purM (Phosphoribosylformylglycinamidine cyclo-ligase), Pseudomonas aeruginosa

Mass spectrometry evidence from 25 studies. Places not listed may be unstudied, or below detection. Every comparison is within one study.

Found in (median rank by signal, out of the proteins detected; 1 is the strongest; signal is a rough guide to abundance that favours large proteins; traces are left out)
intracellular in epithelial cells (Pseudomonas aeruginosa with Homo sapiens) | #450 of 4200 (1 study)
cultured cells | #380 of 2600 (20 studies, middle half 280 to 560)
cultured cells (Pseudomonas aeruginosa with Pseudomonas phage phiKZ) | #460 of 3000 (2 studies, 310 to 600)
cultured cells (Pseudomonas aeruginosa with Pseudomonas phage WCHPA-P1) | #950 of 3400 (1 study)

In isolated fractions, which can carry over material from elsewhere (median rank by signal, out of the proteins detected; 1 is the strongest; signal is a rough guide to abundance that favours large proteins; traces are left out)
cultured cells, soluble fraction | #230 of 2200 (1 study)
cultured cells, membranes | #480 of 3600 (1 study)

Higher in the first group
nutrient-replete growth vs 48 h nitrogen starvation, in Pseudomonas aeruginosa UCBPP-PA14 cells in MOPS minimal medium: 1.8-fold (n=4)

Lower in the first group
carbenicillin (4 h) vs untreated 4 h control, in Pseudomonas aeruginosa clinical isolate LESB58 grown in cation-adjusted Mueller-Hinton broth: 1.5-fold (n=4)
10 h vs 1 h of growth, in Pseudomonas aeruginosa PA14 liquid cultures: 1.6-fold (n=4)